# SLC39A10 (Solute carrier family 39 member 10) in Sus scrofa

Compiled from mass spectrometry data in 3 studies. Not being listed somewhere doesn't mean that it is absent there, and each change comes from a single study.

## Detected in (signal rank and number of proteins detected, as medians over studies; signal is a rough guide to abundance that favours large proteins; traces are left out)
anterior pituitary cells [#1400 of 6400 (1 study)]
cerebral cortex [#1200 of 4600 (1 study)]
cerebrospinal fluid [#510 of 740 (1 study)]
caudate nucleus [#3000 of 5100 (1 study)]
pancreatic ductal organoids [#5100 of 8300 (1 study)]